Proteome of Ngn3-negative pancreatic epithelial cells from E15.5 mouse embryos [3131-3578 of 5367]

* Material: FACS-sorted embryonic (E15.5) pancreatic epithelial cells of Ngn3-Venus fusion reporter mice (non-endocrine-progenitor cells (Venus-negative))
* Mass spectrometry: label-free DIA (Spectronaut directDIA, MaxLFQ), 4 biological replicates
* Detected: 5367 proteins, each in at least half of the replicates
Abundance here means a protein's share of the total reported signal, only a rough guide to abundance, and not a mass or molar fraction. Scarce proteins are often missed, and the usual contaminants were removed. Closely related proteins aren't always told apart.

* Charged multivesicular body protein 5 (Chmp5)	23 ppm
* U3 small nucleolar RNA-associated protein 4 homolog (Utp4)	23 ppm
* GRIP and coiled-coil domain-containing protein 2 (Gcc2)	23 ppm
* Integrator complex subunit 10 (Ints10)	23 ppm
* Gem-associated protein 6 (Gemin6)	23 ppm
* Protein phosphatase 1A (Ppm1a)	23 ppm
* Bifunctional methylenetetrahydrofolate dehydrogenase/cyclohydrolase, mitochondrial (Mthfd2)	23 ppm
* E3 ubiquitin-protein ligase UHRF2 (Uhrf2)	23 ppm
* Inner nuclear membrane protein Man1 (Lemd3)	23 ppm
* Mediator of RNA polymerase II transcription subunit 4 (Med4)	23 ppm
* COMM domain-containing protein 8 (Commd8)	23 ppm
* Serine/threonine-protein kinase MARK2 (Mark2)	23 ppm
* COMM domain-containing protein 7 (Commd7)	23 ppm
* Ubiquitin carboxyl-terminal hydrolase 24 (Usp24)	22 ppm
* BRISC and BRCA1-A complex member 2 (Babam2)	22 ppm
* Neuroblastoma-amplified sequence (Nbas)	22 ppm
* Ensconsin (Map7)	22 ppm
* ADP-ribose pyrophosphatase, mitochondrial (Nudt9)	22 ppm
* RNA-binding protein 24 (Rbm24/Rbm38)	22 ppm
* Protein kinase C delta type (Prkcd)	22 ppm
* ATP-dependent RNA helicase DDX51 (Ddx51)	22 ppm
* WAS/WASL-interacting protein family member 2 (Wipf2)	22 ppm
* Cyclin-K (Ccnk)	22 ppm
* ADP-ribosylation factor-like protein 6-interacting protein 4 (Arl6ip4)	22 ppm
* Isoform of Q8BK30, Complex I-9kD (Ndufv3)	22 ppm
* Threonine--tRNA ligase, mitochondrial (Tars2)	22 ppm
* Immunoglobulin superfamily member 3 (Igsf3)	22 ppm
* Terminal uridylyltransferase 4 (Tut4)	22 ppm
* Malonate--CoA ligase ACSF3, mitochondrial (Acsf3)	22 ppm
* Isoform of Q8JZS9, Ribosomal_S10 domain-containing protein (Mrpl48)	22 ppm
* CREB-regulated transcription coactivator 1 (Crtc1)	22 ppm
* Coiled-coil domain-containing protein 86 (Ccdc86)	22 ppm
* DNA polymerase alpha subunit B (Pola2)	22 ppm
* Ubiquitin-like modifier-activating enzyme ATG7 (Atg7)	22 ppm
* Zinc finger CCCH domain-containing protein 11A (Zc3h11a)	22 ppm
* Cullin-2 (Cul2)	22 ppm
* Protein polybromo-1 (Pbrm1)	22 ppm
* TBC1 domain family member 15 (Tbc1d15)	22 ppm
* Spliceosome-associated protein CWC27 homolog (Cwc27)	22 ppm
* Fatty acid-binding protein, brain (Fabp7)	22 ppm
* Smr domain-containing protein (N4bp2)	22 ppm
* Large ribosomal subunit protein uL15m (Mrpl15)	22 ppm
* L-2-hydroxyglutarate dehydrogenase, mitochondrial (L2hgdh)	22 ppm
* GRB10-interacting GYF protein 2 (Gigyf2)	22 ppm
* COMM domain-containing protein 9 (Commd9)	22 ppm
* Zinc finger protein 830 (Znf830)	22 ppm
* DNA-directed RNA polymerases I, II, and III subunit RPABC5 (Polr2l)	22 ppm
* Thyroid receptor-interacting protein 6 (Trip6)	22 ppm
* WD repeat-containing protein 46 (Wdr46)	22 ppm
* Mitochondrial antiviral-signaling protein (Mavs)	22 ppm
* Calpain-6 (Capn6)	22 ppm
* Catechol O-methyltransferase (Comt)	22 ppm
* Splicing factor, suppressor of white-apricot homolog (Sfswap)	22 ppm
* Ribosyldihydronicotinamide dehydrogenase [quinone] (Nqo2)	22 ppm
* Kelch-like ECH-associated protein 1 (Keap1)	22 ppm
* Nibrin (Nbn)	22 ppm
* Beta-adrenergic receptor kinase 1 (Grk2)	22 ppm
* Sequestosome-1 (Sqstm1)	22 ppm
* Serine/threonine-protein kinase 3 (Stk3)	22 ppm
* Peroxisomal sarcosine oxidase (Pipox)	22 ppm
* Ubiquitin thioesterase otulin (Otulin)	22 ppm
* E3 ubiquitin-protein ligase Hakai (Cbll1)	22 ppm
* Arylsulfatase A (Arsa)	22 ppm
* Ferrochelatase, mitochondrial (Fech)	22 ppm
* Isoform of A2AGT5, Cytoskeleton-associated protein 5 (Ckap5)	22 ppm
* Target of EGR1 protein 1 (Toe1)	22 ppm
* Integrator complex subunit 1 (Ints1)	22 ppm
* Cellular retinoic acid-binding protein 1 (Crabp1)	22 ppm
* Ubiquitin-conjugating enzyme E2 J1 (Ube2j1)	22 ppm
* Zinc finger CCCH domain-containing protein 13 (Zc3h13)	22 ppm
* 2-methoxy-6-polyprenyl-1,4-benzoquinol methylase, mitochondrial (Coq5)	22 ppm
* Syntaxin-18 (Stx18)	22 ppm
* Geranylgeranyl transferase type-1 subunit beta (Pggt1b)	22 ppm
* U3 small nucleolar ribonucleoprotein protein MPP10 (Mphosph10)	21 ppm
* 2',3'-cyclic-nucleotide 3'-phosphodiesterase (Cnp)	21 ppm
* Mitochondrial Rho GTPase 2 (Rhot2)	21 ppm
* Ubiquitin carboxyl-terminal hydrolase 39 (Usp39)	21 ppm
* Synapse-associated protein 1 (Syap1)	21 ppm
* Complexin-2 (Cplx2)	21 ppm
* CCAAT/enhancer-binding protein zeta (Cebpz)	21 ppm
* Isoform of Q9DBZ1, Inhibitor of nuclear factor kappa-B kinase-interacting protein (Ikbip)	21 ppm
* CST complex subunit CTC1 (Ctc1)	21 ppm
* Epithelial splicing regulatory protein 2 (Esrp2)	21 ppm
* Diphthine methyltransferase (Dph7)	21 ppm
* N-acetylglucosamine-6-phosphate deacetylase (Amdhd2)	21 ppm
* Sickle tail protein (Skt)	21 ppm
* Mannose-6-phosphate isomerase (Mpi)	21 ppm
* RNA N(6)-adenosine-methyltransferase METTL16 (Mettl16)	21 ppm
* Mitochondrial proton/calcium exchanger protein (Letm1)	21 ppm
* Cell division cycle-associated protein 7 (Cdca7)	21 ppm
* Segment polarity protein dishevelled homolog DVL-2 (Dvl2)	21 ppm
* Phosphatidylinositol 5-phosphate 4-kinase type-2 alpha (Pip4k2a)	21 ppm
* Mitochondrial inner membrane protein OXA1L (Oxa1l)	21 ppm
* Phosducin-like protein (Pdcl)	21 ppm
* Serine/threonine-protein phosphatase PGAM5, mitochondrial (Pgam5)	21 ppm
* Beta-1,3-glucosyltransferase (B3glct)	21 ppm
* Large ribosomal subunit protein mL54 (Mrpl54)	21 ppm
* E3 ubiquitin-protein ligase UBR3 (Ubr3)	21 ppm
* Secernin-1 (Scrn1)	21 ppm
* G-protein-signaling modulator 1 (Gpsm1)	21 ppm
* Nucleus accumbens-associated protein 1 (Nacc1)	21 ppm
* Protein O-GlcNAcase (Oga)	21 ppm
* Nicotinate-nucleotide pyrophosphorylase [carboxylating] (Qprt)	21 ppm
* Active regulator of SIRT1 (Rps19bp1)	21 ppm
* Ribonuclease P protein subunit p29 (Pop4)	21 ppm
* Ketosamine-3-kinase (Fn3krp)	21 ppm
* Guanine nucleotide-binding protein-like 3-like protein (Gnl3l)	21 ppm
* Translation initiation factor eIF2B subunit alpha (Eif2b1)	21 ppm
* Glucocorticoid receptor (Nr3c1)	21 ppm
* NAD-capped RNA hydrolase NUDT12 (Nudt12)	21 ppm
* Secretory carrier-associated membrane protein 1 (Scamp1)	21 ppm
* Diphosphoinositol polyphosphate phosphohydrolase 2 (Nudt4)	21 ppm
* 60S ribosomal export protein NMD3 (Nmd3)	21 ppm
* HAUS augmin-like complex subunit 5 (Haus5)	21 ppm
* Coronin-7 (Coro7)	21 ppm
* mRNA-decapping enzyme 1A (Dcp1a)	21 ppm
* Small subunit processome component 20 homolog (Utp20)	21 ppm
* Nuclease EXOG, mitochondrial (Exog)	21 ppm
* EH domain-containing protein 4 (Ehd4)	21 ppm
* Paxillin (Pxn)	21 ppm
* CTTNBP2 N-terminal-like protein (Cttnbp2nl)	21 ppm
* Phosphoribosyl pyrophosphate synthase-associated protein 2 (Prpsap2)	21 ppm
* Protein disulfide-isomerase A2 (Pdia2)	21 ppm
* SH3 domain-binding glutamic acid-rich-like protein 2 (Sh3bgrl2)	21 ppm
* Neurobeachin-like protein 2 (Nbeal2)	21 ppm
* taurus) hypothetical protein (ENSEMBL:ENSBTAP00000013050)	21 ppm
* RIKEN cDNA 0610009B22 gene (0610009B22Rik)	21 ppm
* Sphingomyelin phosphodiesterase 4 (Smpd4)	21 ppm
* Kinesin-like protein KIF11 (Kif11)	21 ppm
* Serine palmitoyltransferase 2 (Sptlc2)	21 ppm
* 2-oxoisovalerate dehydrogenase subunit beta, mitochondrial (Bckdhb)	21 ppm
* Ran-binding protein 10 (Ranbp10)	21 ppm
* DNA replication complex GINS protein SLD5 (Gins4)	21 ppm
* Broad substrate specificity ATP-binding cassette transporter ABCG2 (Abcg2)	21 ppm
* UDP-glucose 4-epimerase (Gale)	21 ppm
* 5'-AMP-activated protein kinase subunit beta-1 (Prkab1)	21 ppm
* Small ribosomal subunit protein bS18m (Mrps18c)	21 ppm
* Alpha-internexin (Ina)	21 ppm
* Charged multivesicular body protein 7 (Chmp7)	21 ppm
* Alpha-methylacyl-CoA racemase (Amacr)	21 ppm
* Guanine nucleotide-binding protein-like 3 (Gnl3)	21 ppm
* Single-strand selective monofunctional uracil DNA glycosylase (Smug1)	21 ppm
* Acyl-coenzyme A thioesterase 13 (Acot13)	21 ppm
* Retinitis pigmentosa 9 protein homolog (rp9)	21 ppm
* Mediator of RNA polymerase II transcription subunit 27 (Med27)	21 ppm
* FAST kinase domain-containing protein 4 (Tbrg4)	21 ppm
* Poly(ADP-ribose) glycohydrolase (Parg)	21 ppm
* pre-mRNA 3' end processing protein WDR33 (Wdr33)	21 ppm
* Rho GTPase-activating protein 27 (Arhgap27)	21 ppm
* Mitofusin-1 (Mfn1)	21 ppm
* Sphingomyelin phosphodiesterase 2 (Smpd2)	21 ppm
* BAG family molecular chaperone regulator 1 (Bag1)	21 ppm
* Long-chain-fatty-acid--CoA ligase 5 (Acsl5)	21 ppm
* Peptidase S1 domain-containing protein (2210010C04Rik)	21 ppm
* Notchless protein homolog 1 (Nle1)	21 ppm
* E3 ubiquitin-protein ligase BRE1B (Rnf40)	21 ppm
* GDP-Man:Man(3)GlcNAc(2)-PP-Dol alpha-1,2-mannosyltransferase (Alg11)	21 ppm
* Ppfia1 protein (Ppfia1)	21 ppm
* E3 ubiquitin-protein transferase MAEA (Maea)	21 ppm
* Crooked neck-like protein 1 (Crnkl1)	21 ppm
* Tyrosine--tRNA ligase, mitochondrial (Yars2)	21 ppm
* Acyl-CoA-binding domain-containing protein 6 (Acbd6)	21 ppm
* Histone acetyltransferase KAT7 (Kat7)	21 ppm
* Isoform of Q7TPM1, BAT2_N domain-containing protein (Prrc2b)	20 ppm
* Protein Niban 2 (Niban2)	20 ppm
* Ragulator complex protein LAMTOR3 (Lamtor3)	20 ppm
* Peroxisomal biogenesis factor 39 (Pex39)	20 ppm
* Dehydrogenase/reductase SDR family member 7 (Dhrs7)	20 ppm
* CD276 antigen (Cd276)	20 ppm
* NADH dehydrogenase [ubiquinone] 1 alpha subcomplex assembly factor 2 (Ndufaf2)	20 ppm
* Protein KTI12 homolog (Kti12)	20 ppm
* Isoform of Q7TQK1, Integrator complex subunit 7 (Ints7)	20 ppm
* Lipid droplet-regulating VLDL assembly factor AUP1 (Aup1)	20 ppm
* Trafficking protein particle complex subunit 6B (Trappc6b)	20 ppm
* Centrosomal protein 43 (Cep43)	20 ppm
* Calmodulin-regulated spectrin-associated protein 3 (Camsap3)	20 ppm
* Polyamine-modulated factor 1 (Pmf1)	20 ppm
* Coiled-coil domain-containing protein 93 (Ccdc93)	20 ppm
* Glutaminase kidney isoform, mitochondrial (Gls)	20 ppm
* RB1-inducible coiled-coil protein 1 (Rb1cc1)	20 ppm
* Bromodomain-containing protein 8 (Brd8)	20 ppm
* Cytokine receptor-like factor 3 (Crlf3)	20 ppm
* BRISC complex subunit Abraxas 2 (Abraxas2)	20 ppm
* Isoform of P55937, Golgin subfamily A member 3 (Golga3)	20 ppm
* IgG receptor FcRn large subunit p51 (Fcgrt)	20 ppm
* Isoform of Q8VEH2, CDKN1A-interacting zinc finger protein 1 (Ciz1)	20 ppm
* Unconventional myosin-VI (Myo6)	20 ppm
* WD repeat-containing protein 11 (Wdr11)	20 ppm
* LYR motif-containing protein 4 (Lyrm4)	20 ppm
* ERO1-like protein beta (Ero1b)	20 ppm
* Serum paraoxonase/lactonase 3 (Pon3)	20 ppm
* Protein phosphatase EYA3 (Eya3)	20 ppm
* Pre-mRNA-processing factor 17 (Cdc40)	20 ppm
* Cyclin-dependent kinases regulatory subunit 2 (Cks2)	20 ppm
* Mammalian ependymin-related protein 1 (Epdr1)	20 ppm
* Isoform of Q62394, LIM zinc-binding domain-containing protein (Zfp185)	20 ppm
* Palmitoyl-protein thioesterase 1 (Ppt1)	20 ppm
* Isoform of Q8K385, Ferric-chelate reductase 1 (Frrs1)	20 ppm
* Pleckstrin homology domain-containing family F member 2 (Plekhf2)	20 ppm
* Deoxyribose-phosphate aldolase (Dera)	20 ppm
* Large ribosomal subunit protein mL49 (Mrpl49)	20 ppm
* Sphingosine kinase 1 (Sphk1)	20 ppm
* Symplekin (Sympk)	20 ppm
* Large ribosomal subunit protein bL20m (Mrpl20)	20 ppm
* Solute carrier family 12 member 9 (Slc12a9)	20 ppm
* Late secretory pathway protein AVL9 homolog (Avl9)	20 ppm
* Serine/threonine-protein kinase 38 (Stk38)	20 ppm
* Golgin subfamily A member 4 (Golga4)	20 ppm
* L-gulonolactone oxidase (Gulo)	20 ppm
* N-acylneuraminate-9-phosphatase (Nanp)	20 ppm
* Lysocardiolipin acyltransferase 1 (Lclat1)	20 ppm
* Serine beta-lactamase-like protein LACTB, mitochondrial (Lactb)	20 ppm
* Integrin beta-4 (Itgb4)	20 ppm
* Collagen alpha-1(I) chain (Col1a1)	20 ppm
* Ribosomal oxygenase 1 (Riox1)	20 ppm
* Focadhesin (Focad)	20 ppm
* Phosphatidylserine lipase ABHD16A (Abhd16a)	20 ppm
* Envoplakin (Evpl)	20 ppm
* Calpain-1 catalytic subunit (Capn1)	20 ppm
* Prenylcysteine oxidase 1-like (Pcyox1l)	20 ppm
* Cysteine--tRNA ligase, cytoplasmic (Cars1)	20 ppm
* Aggrecan core protein (Acan)	20 ppm
* Dynein light chain roadblock-type 1 (Dynlrb1)	20 ppm
* Endoplasmic reticulum-Golgi intermediate compartment protein 2 (Ergic2)	20 ppm
* Small ribosomal subunit protein mS40 (Mrps18b)	20 ppm
* Mini-chromosome maintenance complex-binding protein (Mcmbp)	20 ppm
* Cysteine desulfurase (Nfs1)	20 ppm
* Rab9 effector protein with kelch motifs (Rabepk)	20 ppm
* Histone-lysine N-methyltransferase NSD3 (Nsd3)	20 ppm
* Prolyl endopeptidase-like (Prepl)	20 ppm
* Pyruvate dehydrogenase protein X component, mitochondrial (Pdhx)	20 ppm
* 3-phosphoinositide-dependent protein kinase 1 (Pdpk1)	20 ppm
* Tensin-2 (Tns2)	20 ppm
* N(6)-adenosine-methyltransferase catalytic subunit METTL3 (Mettl3)	20 ppm
* COMM domain-containing protein 1 (Commd1)	20 ppm
* Hematopoietic progenitor cell antigen CD34 (Cd34)	20 ppm
* Peptidyl-prolyl cis-trans isomerase-like 3 (Ppil3)	20 ppm
* Histone acetyltransferase p300 (Ep300)	20 ppm
* SERPIN domain-containing protein (Serpinb9)	20 ppm
* Glutaredoxin-related protein 5, mitochondrial (Glrx5)	20 ppm
* Desmoglein-2 (Dsg2)	20 ppm
* Major facilitator superfamily domain-containing protein 10 (Mfsd10)	20 ppm
* Melanoma-associated antigen D1 (Maged1)	20 ppm
* Protein MON2 homolog (Mon2)	20 ppm
* DNA topoisomerase 3-beta-1 (Top3b)	20 ppm
* Cytosolic 10-formyltetrahydrofolate dehydrogenase (Aldh1l1)	20 ppm
* Isoform of Q8R418, Endoribonuclease Dicer (Dicer1)	20 ppm
* Importin subunit alpha-5 (Kpna1)	20 ppm
* S-adenosylhomocysteine hydrolase-like protein 1 (Ahcyl1)	20 ppm
* Sideroflexin-3 (Sfxn3)	20 ppm
* Protein CIP2A (Cip2a)	20 ppm
* Pre-rRNA-processing protein TSR1 homolog (Tsr1)	19 ppm
* Signal-induced proliferation-associated 1-like protein 3 (Sipa1l3)	19 ppm
* Protein flightless-1 homolog (Flii)	19 ppm
* F-BAR domain only protein 2 (Fcho2)	19 ppm
* Kynureninase (Kynu)	19 ppm
* Mth938 domain-containing protein (Aamdc)	19 ppm
* Methyl-CpG-binding protein 2 (Mecp2)	19 ppm
* Integrin alpha-5 (Itga5)	19 ppm
* Growth factor receptor-bound protein 7 (Grb7)	19 ppm
* Ceramide synthase 2 (Cers2)	19 ppm
* Zinc finger protein 24 (Znf24)	19 ppm
* Dihydropyrimidinase-related protein 4 (Dpysl4)	19 ppm
* Guanylate kinase (Guk1)	19 ppm
* Cell growth-regulating nucleolar protein (Lyar)	19 ppm
* STING ER exit protein (Steep1)	19 ppm
* Protein odr-4 homolog (Odr4)	19 ppm
* Kinesin-like protein KIF15 (Kif15)	19 ppm
* Dual specificity mitogen-activated protein kinase kinase 7 (Map2k7)	19 ppm
* Protein SPT2 homolog (Spty2d1)	19 ppm
* Calcium uniporter protein, mitochondrial (Mcu)	19 ppm
* Large ribosomal subunit protein uL2m (Mrpl2)	19 ppm
* ProSAAS (Pcsk1n)	19 ppm
* Complement factor I (Cfi)	19 ppm
* Deoxyguanosine kinase, mitochondrial (Dguok)	19 ppm
* PHD finger protein 3 (Phf3)	19 ppm
* Zinc finger protein 330 (Znf330)	19 ppm
* Golgi-associated PDZ and coiled-coil motif-containing protein (Gopc)	19 ppm
* Ras-related protein Rab-8A (Rab8a)	19 ppm
* Long-chain-fatty-acid--CoA ligase 1 (Acsl1)	19 ppm
* Adenosine 5'-monophosphoramidase HINT3 (Hint3)	19 ppm
* H(+)/Cl(-) exchange transporter 3 (Clcn3)	19 ppm
* Leucine zipper protein 1 (Luzp1)	19 ppm
* Coiled-coil and C2 domain-containing protein 1A (Cc2d1a)	19 ppm
* Tax1-binding protein 3 (Tax1bp3)	19 ppm
* TBC1 domain family member 8 (Tbc1d8)	19 ppm
* Lysophospholipid acyltransferase 5 (Lpcat3)	19 ppm
* Ataxin-1-like (Atxn1l)	19 ppm
* Forkhead box protein P4 (Foxp4)	19 ppm
* 2-(3-amino-3-carboxypropyl)histidine synthase subunit 1 (Dph1)	19 ppm
* tRNA (guanine-N(7)-)-methyltransferase (Mettl1)	19 ppm
* Pre-mRNA-splicing factor 38A (Prpf38a)	19 ppm
* Tetratricopeptide repeat protein 27 (Ttc27)	19 ppm
* Nuclear envelope pore membrane protein POM 121 (Pom121)	19 ppm
* Pre-mRNA-splicing factor CWC22 homolog (Cwc22)	19 ppm
* Putative ATP-dependent RNA helicase DHX57 (Dhx57)	19 ppm
* Large ribosomal subunit protein mL64 (Gadd45gip1)	19 ppm
* Aldehyde dehydrogenase family 3 member A2 (Aldh3a2)	19 ppm
* MAP kinase-activated protein kinase 2 (Mapkapk2)	19 ppm
* Pumilio homolog 2 (Pum2)	19 ppm
* Tyrosine-protein phosphatase non-receptor type 1 (Ptpn1)	19 ppm
* Lathosterol oxidase (Sc5d)	19 ppm
* KH homology domain-containing protein 4 (Khdc4)	19 ppm
* Bifunctional polynucleotide phosphatase/kinase (Pnkp)	19 ppm
* Rho GDP-dissociation inhibitor 2 (Arhgdib)	19 ppm
* GTPase-activating protein and VPS9 domain-containing protein 1 (Gapvd1)	19 ppm
* Intraflagellar transport protein 25 homolog (Ift25)	19 ppm
* Na(+)/H(+) exchange regulatory cofactor NHE-RF2 (Nherf2)	19 ppm
* Armadillo repeat-containing protein 8 (Armc8)	19 ppm
* Transcription factor 12 (Tcf12)	19 ppm
* Protein arginine N-methyltransferase 6 (Prmt6)	19 ppm
* Probable ATP-dependent RNA helicase DDX56 (Ddx56)	19 ppm
* Tuftelin-interacting protein 11 (Tfip11)	19 ppm
* Protein HID1 (Hid1)	19 ppm
* Fatty acyl-CoA reductase 1 (Far1)	19 ppm
* NADH dehydrogenase [ubiquinone] 1 subunit C2 (Ndufc2)	19 ppm
* Stearoyl-CoA desaturase 2 (Scd2)	19 ppm
* REST corepressor 2 (Rcor2)	19 ppm
* Deubiquitinating protein VCPIP1 (Vcpip1)	19 ppm
* [Pyruvate dehydrogenase (acetyl-transferring)] kinase isozyme 1, mitochondrial (Pdk1)	19 ppm
* Kynurenine--oxoglutarate transaminase 1 (Kyat1)	19 ppm
* Retinoic acid receptor RXR-alpha (Rxra/Rxrb)	19 ppm
* AN1-type zinc finger protein 3 (Zfand3)	19 ppm
* Zinc finger protein 593 (Znf593)	19 ppm
* Regulation of nuclear pre-mRNA domain-containing protein 2 (Rprd2)	19 ppm
* Targeting protein for Xklp2 (Tpx2)	19 ppm
* Sulfhydryl oxidase 2 (Qsox2)	18 ppm
* Neurochondrin (Ncdn)	18 ppm
* TP53-regulated inhibitor of apoptosis 1 (Triap1)	18 ppm
* Fas apoptotic inhibitory molecule 1 (Faim)	18 ppm
* Superkiller complex protein 3 (Skic3)	18 ppm
* TraB domain-containing protein (Trabd)	18 ppm
* Lipase maturation factor 1 (Lmf1)	18 ppm
* m-AAA protease-interacting protein 1, mitochondrial (Maip1)	18 ppm
* SH3 and PX domain-containing protein 2B (Sh3pxd2b)	18 ppm
* Large ribosomal subunit protein uL22m (Mrpl22)	18 ppm
* LEM domain-containing protein 2 (Lemd2)	18 ppm
* Cystatin-C (Cst3)	18 ppm
* Isoform of Q925E7, Serine/threonine-protein phosphatase 2A 55 kDa regulatory subunit B (Ppp2r2d)	18 ppm
* RalBP1-associated Eps domain-containing protein 1 (Reps1)	18 ppm
* NADP-dependent malic enzyme, mitochondrial (Me3)	18 ppm
* SAP30-binding protein (Sap30bp)	18 ppm
* High affinity cationic amino acid transporter 1 (Slc7a1)	18 ppm
* Kinetochore protein Nuf2 (Nuf2)	18 ppm
* THO complex subunit 2 (Thoc2)	18 ppm
* Glycolipid transfer protein (Gltp)	18 ppm
* Lymphocyte-specific protein 1 (Lsp1)	18 ppm
* Dolichyl pyrophosphate Glc1Man9GlcNAc2 alpha-1,3-glucosyltransferase (Alg8)	18 ppm
* DDB1- and CUL4-associated factor 1 (Dcaf1)	18 ppm
* NAD-dependent protein deacetylase sirtuin-2 (Sirt2)	18 ppm
* Flavin-containing monooxygenase 1 (Fmo1)	18 ppm
* IF rod domain-containing protein (Gm5478)	18 ppm
* DNA methyltransferase 1-associated protein 1 (Dmap1)	18 ppm
* Proto-oncogene tyrosine-protein kinase Src (Src)	18 ppm
* HCLS1-associated protein X-1 (Hax1)	18 ppm
* Cell death regulator Aven (Aven)	18 ppm
* Isoform of Q9Z2H5, Band 4.1-like protein 1 (Epb41l1)	18 ppm
* Receptor-type tyrosine-protein phosphatase F (Ptprf)	18 ppm
* Iron-sulfur cluster transfer protein NUBPL (Nubpl)	18 ppm
* DnaJ homolog subfamily B member 6 (Dnajb6)	18 ppm
* Rab GTPase-activating protein 1 (Rabgap1)	18 ppm
* Ubiquinone biosynthesis monooxygenase COQ6, mitochondrial (Coq6)	18 ppm
* Trafficking protein particle complex subunit 2-like protein (Trappc2l)	18 ppm
* Cytosolic Fe-S cluster assembly factor NUBP1 (Nubp1)	18 ppm
* SPRY domain-containing protein 7 (Spryd7)	18 ppm
* Geranylgeranyl transferase type-2 subunit alpha (Rabggta)	18 ppm
* Protein diaphanous homolog 1 (Diaph1)	18 ppm
* EEF1A lysine methyltransferase 2 (Eef1akmt2)	18 ppm
* Solute carrier family 38 member 10 (Slc38a10)	18 ppm
* Synaptogyrin-2 (Syngr2)	18 ppm
* Grainyhead-like protein 2 homolog (Grhl2)	18 ppm
* Isoform of Q9JJH1, RNAse_Pc domain-containing protein (Rnase4)	18 ppm
* Isoform of Q60974, Nuclear receptor corepressor 1 (Ncor1)	18 ppm
* 4-aminobutyrate aminotransferase, mitochondrial (Abat)	18 ppm
* O-phosphoseryl-tRNA(Sec) selenium transferase (Sepsecs)	18 ppm
* Adenylate kinase 4, mitochondrial (Ak4)	18 ppm
* Vacuolar protein sorting-associated protein 18 homolog (Vps18)	18 ppm
* RIKEN cDNA 2410002F23 gene (2410002F23Rik)	18 ppm
* DNA polymerase epsilon catalytic subunit A (Pole)	18 ppm
* Synaptosomal-associated protein 47 (Snap47)	18 ppm
* Epidermal growth factor receptor kinase substrate 8 (Eps8)	18 ppm
* Trafficking protein particle complex subunit 13 (Trappc13)	18 ppm
* Dihydroxyacetone phosphate acyltransferase (Gnpat)	18 ppm
* MTOR-associated protein MEAK7 (Meak7)	18 ppm
* Intersectin-1 (Itsn1)	18 ppm
* Ankyrin repeat domain-containing protein 17 (Ankrd17)	18 ppm
* Kinesin-like protein KIFC1 (Kifc1)	18 ppm
* Isoform of Q91W34, RUS family member 1 (Rusf1)	18 ppm
* CWF19-like protein 1 (Cwf19l1)	18 ppm
* Dynein axonemal assembly factor 5 (Dnaaf5)	18 ppm
* GDH/6PGL endoplasmic bifunctional protein (H6pd)	18 ppm
* Protein CUSTOS (Custos)	18 ppm
* Pleckstrin homology domain-containing, family A member 5 (Plekha5)	18 ppm
* Phosphoglucomutase-like protein 5 (Pgm5)	18 ppm
* E3 ubiquitin-protein ligase XIAP (Xiap)	18 ppm
* Isoform of E9PZM7, RING-type domain-containing protein (Scaf11)	18 ppm
* Isoform of Q64311, Protein N-terminal asparagine amidohydrolase (Ntan1)	18 ppm
* Nucleolar protein 6 (Nol6)	18 ppm
* Pancreas/duodenum homeobox protein 1 (Pdx1)	18 ppm
* Kinesin-like protein KIF22 (Kif22)	18 ppm
* Serine/threonine-protein kinase VRK3 (Vrk3)	18 ppm
* Serine/threonine-protein phosphatase 4 regulatory subunit 3B (Ppp4r3b)	18 ppm
* Importin subunit alpha-7 (Kpna6)	18 ppm
* Rho guanine nucleotide exchange factor 1 (Arhgef1)	18 ppm
* Required for excision 1-B domain-containing protein (Rex1bd)	18 ppm
* Deoxyribonuclease TATDN1 (Tatdn1)	18 ppm
* Tetraspanin-6 (Tspan6)	18 ppm
* Small ribosomal subunit protein uS11m (Mrps11)	18 ppm
* Acyl-coenzyme A thioesterase 9, mitochondrial (Acot9)	18 ppm
* TATA box-binding protein-like 1 (Tbpl1)	18 ppm
* Protein IMPACT (Impact)	18 ppm
* Isoform of Q80Z38, SH3 and multiple ankyrin repeat domains protein 2 (Shank2)	17 ppm
* N-acetyl-D-glucosamine kinase (Nagk)	17 ppm
* DIS3-like exonuclease 2 (Dis3l2)	17 ppm
* RNA-binding protein 5 (Rbm5)	17 ppm
* ATP-binding cassette sub-family C member 4 (Abcc4)	17 ppm
* Transcription initiation factor IIA subunit 1 (Gtf2a1)	17 ppm
* Small ribosomal subunit protein uS15m (Mrps15)	17 ppm
* Acyl-CoA (8-3)-desaturase (Fads1)	17 ppm
* Tyrosine-protein phosphatase non-receptor type 2 (Ptpn2)	17 ppm
* cAMP-dependent protein kinase catalytic subunit alpha (Prkaca)	17 ppm
* DnaJ homolog subfamily B member 1 (Dnajb1)	17 ppm
* Peptidase S1 domain-containing protein (Gm5771)	17 ppm
* RNA-binding protein NOB1 (Nob1)	17 ppm
* Nuclear factor NF-kappa-B p105 subunit (Nfkb1)	17 ppm
* PHD-type domain-containing protein (Rsf1)	17 ppm
* DNA-directed RNA polymerase I subunit RPA1 (Polr1a)	17 ppm
* Probable ATP-dependent RNA helicase DDX27 (Ddx27)	17 ppm
* Mitogen-activated protein kinase kinase kinase kinase 4 (Map4k4)	17 ppm
* Glutaredoxin-1 (Glrx)	17 ppm
* Protein BRICK1 (Brk1)	17 ppm
* Small ribosomal subunit protein uS7m (Mrps7)	17 ppm
* Coiled-coil and C2 domain-containing protein 1B (Cc2d1b)	17 ppm
* THO complex subunit 6 homolog (Thoc6)	17 ppm
* Protein Njmu-R1 (5730455P16Rik)	17 ppm
* SEC14 domain and spectrin repeat-containing protein 1 (Sestd1)	17 ppm
* Glomulin (Glmn)	17 ppm
* Rho GTPase-activating protein 18 (Arhgap18)	17 ppm
* Mitochondrial potassium channel (Ccdc51)	17 ppm
* Polypyrimidine tract-binding protein 2 (Ptbp2)	17 ppm
* Calmin (Clmn)	17 ppm
* Transcriptional enhancer factor TEF-1 (Tead1)	17 ppm
* Isoform of P10107, Annexin (Anxa1)	17 ppm
* Isoform of O88447, Kinesin light chain (Klc1)	17 ppm
* Telomere-associated protein RIF1 (Rif1)	17 ppm
* 2',5'-phosphodiesterase 12 (Pde12)	17 ppm
* Arf-GAP with SH3 domain, ANK repeat and PH domain-containing protein 2 (Asap2)	17 ppm
* Thiopurine S-methyltransferase (Tpmt)	17 ppm